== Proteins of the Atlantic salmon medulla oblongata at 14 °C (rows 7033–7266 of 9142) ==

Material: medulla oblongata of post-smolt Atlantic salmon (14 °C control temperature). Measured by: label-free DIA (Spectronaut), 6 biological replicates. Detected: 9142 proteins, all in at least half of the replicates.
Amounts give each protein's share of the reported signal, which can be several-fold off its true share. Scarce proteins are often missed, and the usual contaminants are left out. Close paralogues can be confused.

Rank	Gene	Name	Abundance (ppm)
7033	LOC106568584	Paralemmin-2-like	5.4
7034	LOC106570415	Protein NDRG1-like isoform X2	5.4
7035	sympk	Symplekin	5.4
7036	LOC106584350	Glypican-5-like isoform X1	5.3
7037	LOC106567806	Non-histone chromosomal protein HMG-14A-like	5.3
7038	fam185a	Protein FAM185A	5.3
7039	ACCN2	Acid-sensing ion channel 1	5.3
7040	LOC106613852	Ryanodine receptor 2-like	5.3
7041	LOC106601024	Phosphoinositide phospholipase C	5.3
7042	LOC106570087	CUGBP Elav-like family member 3 isoform X1	5.3
7043	cstf1	Cleavage stimulation factor 50 kDa subunit	5.3
7044	neo1	Neogenin	5.3
7045	LOC106578509	Glycogen debranching enzyme	5.3
7046	LOC106567038	Golgin subfamily A member 2-like isoform X1	5.3
7047	fam175b	BRISC complex subunit Abro1 isoform X1	5.3
7048	LOC106583349	Protein canopy homolog 2-like	5.3
7049	lrch1	Leucine-rich repeat and calponin homology domain-containing protein 1 isoform X1	5.3
7050	LOC106591176	Metal transporter	5.3
7051	dennd6a	Protein DENND6A	5.3
7052	LOC106570443	Chloride channel CLIC-like protein 1	5.3
7053	exosc9	Exosome complex component RRP45	5.3
7054	LOC106604299	Long-chain-fatty-acid--CoA ligase 4-like	5.3
7055	cnnm3	Metal transporter	5.3
7056	wdr4	tRNA (guanine-N(7)-)-methyltransferase non-catalytic subunit WDR4	5.3
7057	LOC106573927	Microtubule-associated protein 1B-like	5.3
7058	LOC106563185	Oxysterol-binding protein	5.3
7059	LOC106603740	Rho guanine nucleotide exchange factor 12-like isoform X1	5.3
7060	LOC106588758	gamma-glutamylcyclotransferase	5.3
7061	LOC106606627	Protein kinase C alpha type-like	5.3
7062	LOC106599064	choline-phosphate cytidylyltransferase	5.3
7063	wdfy3	WD repeat and FYVE domain-containing protein 3	5.3
7064	LOC100500786	Arginase	5.3
7065	hnrnpl	Heterogeneous nuclear ribonucleoprotein L isoform X1	5.3
7066	LOC106613770	Protein unc-13 homolog A-like	5.3
7067	LOC106581162	Protein Smaug homolog 2-like isoform X1	5.3
7068	gak	Cyclin-G-associated kinase isoform X1	5.3
7069	cecr1	adenosine deaminase	5.3
7070	nup37	Nucleoporin Nup37 isoform X1	5.3
7071	LOC106599513	Neuropilin-1a-like	5.3
7072	LOC106568695	Probable G-protein coupled receptor 158	5.3
7073	LOC106608762	DNA helicase	5.2
7074	LOC106611634	Nuclear cap-binding protein subunit 1-like isoform X1	5.2
7075	LOC106583335	Inositol polyphosphate 1-phosphatase-like	5.2
7076	LOC106581250	non-specific serine/threonine protein kinase	5.2
7077	LOC106565028	Ras-related protein Rab-36-like isoform X1	5.2
7078	LOC106595802	Tripartite motif-containing protein 16-like	5.2
7079	NDK7	Nucleoside diphosphate kinase 7	5.2
7080	LOC106611633	Protein transport protein Sec24B-like isoform X1	5.2
7081	LOC106565228	Intermediate filament protein ON3-like	5.2
7082	LOC106601881	heme oxygenase (biliverdin-producing)	5.2
7083	LOC106568406	Superkiller viralicidic activity 2-like 2 isoform X1	5.2
7084	LOC106588786	Triple functional domain protein-like	5.2
7085	LOC106596339	Pyridoxal-dependent decarboxylase domain-containing protein 1-like isoform X2	5.2
7086	LOC106565420	Adiponectin receptor protein 1-like	5.2
7087	LOC106592370	Polypyrimidine tract-binding protein 3-like	5.2
7088	LOC106589909	Ribosome-binding protein 1-like isoform X1	5.2
7089	LOC106598210	Huntingtin-like	5.2
7090	LOC106603443	Syntaxin-binding protein 5-like isoform X1	5.2
7091	LOC106598452	Phosphodiesterase	5.2
7092	LOC106586160	Myosin light chain kinase, smooth muscle-like isoform X1	5.2
7093	LOC106570636	Cysteine and histidine-rich protein 1-like isoform X1	5.2
7094	LOC106603495	Dehydrogenase/reductase SDR family member 11-like	5.2
7095	LOC106590978	Sorting nexin-9-like	5.2
7096	LOC106573925	Beta-chimaerin-like	5.2
7097	LOC106584207	Disabled homolog 1-like isoform X1	5.2
7098	hip1r	Huntingtin-interacting protein 1-related protein isoform X1	5.2
7099	LOC106580461	Golgin subfamily A member 3-like isoform X1	5.2
7100	LOC106575778	glycerol kinase	5.2
7101	LOC106593433	Protein NLRC3-like	5.2
7102	mmrn2	Multimerin-2	5.2
7103	glb1	Beta-galactosidase	5.2
7104	LOC106590402	E3 ubiquitin-protein ligase RNF31-like	5.2
7105	paip1	Polyadenylate-binding protein-interacting protein 1	5.2
7106	ireb2	Iron-responsive element-binding protein 2	5.2
7107	LOC106585446	Serine/threonine-protein phosphatase	5.2
7108	LOC106613581	Syntaxin-6-like	5.2
7109	grm8	Metabotropic glutamate receptor 8	5.2
7110	LOC106562158	Soluble lamin-associated protein of 75 kDa-like isoform X1	5.2
7111	LOC106568303	Kinesin-like protein	5.2
7112	LOC106613655	Coiled-coil domain-containing protein 124-like	5.2
7113	LOC106573194	Protein C12orf4 homolog	5.2
7114	LOC106603813	CDKN2AIP N-terminal-like protein	5.2
7115	LOC106608403	High mobility group protein B2-like	5.2
7116	LOC106576364	Membrane-associated guanylate kinase, WW and PDZ domain-containing protein 2-like	5.2
7117	gskip	GSK3-beta interaction protein	5.2
7118	LOC106601329	non-specific serine/threonine protein kinase	5.2
7119	CATB	Cathepsin B	5.2
7120	LOC106590688	Cytoplasmic protein	5.2
7121	LOC106587477	Vesicular glutamate transporter 2.1	5.1
7122	tbck	TBC domain-containing protein kinase-like protein isoform X1	5.1
7123	TRM1	tRNA (guanine(26)-N(2))-dimethyltransferase	5.1
7124	LOC100195747	Dystrobrevin	5.1
7125	LOC106594225	RNA polymerase-associated protein LEO1	5.1
7126	LOC106595282	Rab-3A-interacting protein-like	5.1
7127	LOC106580659	Ras-related protein Rab-11A-like	5.1
7128	LOC106574310	Intersectin-1-like isoform X1	5.1
7129	LOC106575807	Voltage-dependent L-type calcium channel subunit beta-4-like	5.1
7130	LOC106582145	GA-binding protein alpha chain-like	5.1
7131	SC61A	Transport protein Sec61 subunit alpha	5.1
7132	LOC106573060	Probable 2-oxoglutarate dehydrogenase E1 component DHKTD1, mitochondrial	5.1
7133	inadl	InaD-like protein isoform X1	5.1
7134	LOC106564724	protein kinase C	5.1
7135	LOC106610712	ADP-dependent glucokinase-like	5.1
7136	LOC106609973	Mannosyl-oligosaccharide glucosidase	5.1
7137	LOC106581405	Arf-GAP with Rho-GAP domain, ANK repeat and PH domain-containing protein 1-like	5.1
7138	LOC106590513	Voltage-dependent P/Q-type calcium channel subunit alpha-1A-like	5.1
7139	LOC106560570	Anoctamin	5.1
7140	LOC106578255	H1 histone family member 0 like protein	5.1
7141	LOC106578301	Liprin-alpha-3-like isoform X1	5.1
7142	arfgef2	Brefeldin A-inhibited guanine nucleotide-exchange protein 2 isoform X1	5.1
7143	LOC106591718	StAR-related lipid transfer protein 13-like	5.1
7144	LOC106603134	Vacuolar protein sorting-associated protein 51 homolog	5.1
7145	IF4EA	Eukaryotic translation initiation factor 4E-1A	5.1
7146	LOC106612606	Serine/arginine-rich splicing factor 7-like isoform X2	5.1
7147	hmg20a	High mobility group protein 20A isoform X1	5.1
7148	cc032	CC032 protein isoform X1	5.1
7149	otof	Otoferlin isoform X1	5.1
7150	LOC106595956	Exocyst complex component 6-like	5.1
7151	LOC106562546	DmX-like protein 2	5.1
7152	LOC106561360	Protein C12orf4 homolog isoform X1	5.1
7153	LOC106579947	Translational activator GCN1-like	5.1
7154	LOC106578613	HECT-type E3 ubiquitin transferase	5.1
7155	F110B	Protein FAM110B	5.1
7156	TMM43	Transmembrane protein 43	5.1
7157	LOC106581325	Heterogeneous nuclear ribonucleoprotein R-like isoform X1	5.1
7158	rnf41	E3 ubiquitin-protein ligase NRDP1	5.1
7159	LOC106561737	Reelin	5.1
7160	LOC106581278	Serpin H1-like	5.1
7161	LOC106611828	Protocadherin alpha-C2-like	5.1
7162	LOC106591816	FYVE, RhoGEF and PH domain-containing protein 1-like	5.1
7163	LOC106586132	Phosphoinositide phospholipase C	5.1
7164	LOC106599443	Armadillo repeat-containing protein 1	5.1
7165	LOC106602935	calcium/calmodulin-dependent protein kinase	5.1
7166	fxyd9b	FXYD domain-containing ion transport regulator	5.1
7167	rps6kc1	Ribosomal protein S6 kinase delta-1	5
7168	LOC106568432	Guanine nucleotide-binding protein subunit gamma	5
7169	LOC101448046	Serine protease-like protein	5
7170	LOC106599606	Transmembrane protein 53-like	5
7171	ncbp2	Nuclear cap-binding protein subunit 2	5
7172	LOC106605397	receptor protein-tyrosine kinase	5
7173	rcn1	Reticulocalbin-1	5
7174	LOC106567734	Junctional adhesion molecule C-like	5
7175	LOC106582230	Arylsulfatase D-like isoform X1	5
7176	LOC106605475	Protein DEK-like isoform X1	5
7177	LOC106583441	Protein bassoon-like isoform X1	5
7178	LOC106588184	Secretory carrier-associated membrane protein	5
7179	LOC106562562	Uncharacterized protein KIAA0895-like	5
7180	LOC106562348	Serine/threonine-protein kinase ULK3	5
7181	LOC106609028	N-alpha-acetyltransferase 40	5
7182	PGAM5	Phosphoglycerate mutase family member 5	5
7183	LOC106570101	Tripartite motif-containing protein 46-like isoform X1	5
7184	trip4	Activating signal cointegrator 1	5
7185	LOC106574075	Nuclear factor 1	5
7186	LOC106576395	Periodic tryptophan protein 1 homolog	5
7187	LOC106607164	Ran GTPase-activating protein 1-like isoform X1	5
7188	LOC106577794	Apoptotic chromatin condensation inducer in the nucleus-like isoform X1	5
7189	LOC106568756	Uncharacterized protein isoform X1	5
7190	COG6	Conserved oligomeric Golgi complex subunit 6	5
7191	LOC106565749	Inositol 1,4,5-trisphosphate receptor	5
7192	RFC5	Replication factor C subunit 5	5
7193	LOC106565653	Protein PRRC2B-like isoform X1	5
7194	kndc1	Protein very KIND isoform X1	5
7195	ndufaf7	Protein arginine methyltransferase NDUFAF7	5
7196	RT35	28S ribosomal protein S35, mitochondrial	5
7197	LOC106605019	Cysteine sulfinic acid decarboxylase-like	5
7198	LOC106564027	Netrin receptor UNC5	5
7199	LOC106612883	Calpain-5-like isoform X1	5
7200	LOC106593769	F-box only protein 7-like isoform X1	5
7201	LOC106582711	Neuron navigator 1-like isoform X1	5
7202	LOC106610280	General vesicular transport factor p115-like isoform X1	5
7203	LOC106593210	RNA demethylase ALKBH5	5
7204	LOC106573983	TBC1 domain family member 23-like	5
7205	LOC106577925	Phosphatidylinositol-3,5-bisphosphate 3-phosphatase	5
7206	LOC106571331	Mitogen-activated protein kinase kinase kinase 7	5
7207	rhog	Rho-related GTP-binding protein RhoG isoform X1	5
7208	LOC106600788	Rho GTPase-activating protein 23-like isoform X1	5
7209	KTI12	KTI12 homolog	5
7210	snx33	Sorting nexin	5
7211	LOC106576747	Echinoderm microtubule-associated protein-like 4 isoform X1	5
7212	LOC106600488	Phosphatidylinositol-4,5-bisphosphate 4-phosphatase	5
7213	LOC106568173	Nipped-B protein	5
7214	amacr	Alpha-methylacyl-CoA racemase	4.9
7215	rtca	RNA 3'-terminal-phosphate cyclase (ATP)	4.9
7216	LOC106607641	C-1-tetrahydrofolate synthase, cytoplasmic	4.9
7217	itgb4	Integrin beta	4.9
7218	LOC106587571	HEAT repeat-containing protein 3-like isoform X1	4.9
7219	LOC106582563	Beta-galactosidase	4.9
7220	LOC106604636	ATP-binding cassette sub-family A member 1-like	4.9
7221	LOC106604826	Dedicator of cytokinesis protein 2-like	4.9
7222	LOC106606469	Arf-GAP with dual PH domain-containing protein 1-like	4.9
7223	ppil4	Peptidyl-prolyl cis-trans isomerase	4.9
7224	LOC106567260	DnaJ homolog subfamily C member 11-like isoform X1	4.9
7225	LOC106601806	MIF4G domain-containing protein B isoform X1	4.9
7226	tbc1d19	TBC1 domain family member 19	4.9
7227	LOC106607934	Retinol dehydrogenase 14-like	4.9
7228	LOC106608299	Dihydrolipoyllysine-residue succinyltransferase component of 2-oxoglutarate dehydrogenase complex, mitochondrial	4.9
7229	drap1	Dr1-associated corepressor isoform X1	4.9
7230	LOC106562448	talin-2-like	4.9
7231	LTMD1	LETM1 domain-containing protein 1	4.9
7232	LOC106612868	Protocadherin-16-like	4.9
7233	LOC106606665	Parvalbumin	4.9
7234	LOC106606719	Protein kinase C alpha type-like	4.9
7235	zbtb18	Zinc finger and BTB domain-containing protein 18 isoform X1	4.9
7236	TMED7	Transmembrane emp24 domain-containing protein 7	4.9
7237	LOC106583563	Transmembrane prolyl 4-hydroxylase-like	4.9
7238	LOC106606261	protein-ribulosamine 3-kinase	4.9
7239	LOC106588705	Uncharacterized protein LOC106588705	4.9
7240	LOC106586687	Amyloid-beta A4 protein	4.9
7241	LOC106612350	Protein MB21D2-like	4.9
7242	brap	BRCA1-associated protein	4.9
7243	RUXF	Sm protein F	4.9
7244	LOC106577399	Hormone-sensitive lipase-like isoform X1	4.9
7245	LOC106562540	Myelin expression factor 2-like isoform X1	4.9
7246	sptbn4	Spectrin beta chain, non-erythrocytic 4 isoform X1	4.9
7247	LOC106563177	Kv channel-interacting protein 1-like isoform X1	4.9
7248	LOC106610487	Protein TANC2-like isoform X1	4.9
7249	LOC106596881	Calcium-independent phospholipase A2-gamma-like	4.9
7250	LOC106591182	HEAT repeat-containing protein 5B-like isoform X1	4.9
7251	LOC106561875	WD repeat-containing protein 43-like	4.9
7252	LOC106579424	Brain-specific angiogenesis inhibitor 1-like	4.9
7253	RL7L	60S ribosomal protein L7-like 1	4.9
7254	LOC106609940	Protein FRG1-like	4.9
7255	babam1	BRISC and BRCA1-A complex member 1	4.9
7256	ston2	Stonin-2 isoform X1	4.9
7257	LOC106563397	Gamma-aminobutyric acid receptor subunit beta-4-like isoform X1	4.9
7258	LOC106592421	Gamma-crystallin N-B-like	4.9
7259	LOC106595564	Voltage-dependent P/Q-type calcium channel subunit alpha-1A-like	4.9
7260	LOC106571749	Kelch-like protein 29 isoform X1	4.9
7261	LOC106566645	Membrane-associated guanylate kinase, WW and PDZ domain-containing protein 1-like isoform X1	4.9
7262	LOC106576394	Anoctamin	4.9
7263	LOC106562522	Inositol hexakisphosphate and diphosphoinositol-pentakisphosphate kinase	4.9
7264	kiaa1211	Capping protein inhibiting regulator of actin dynamics isoform X2	4.9
7265	golga7b	Golgin subfamily A member 7B isoform X1	4.9
7266	LOC106580339	Protein disulfide-isomerase	4.8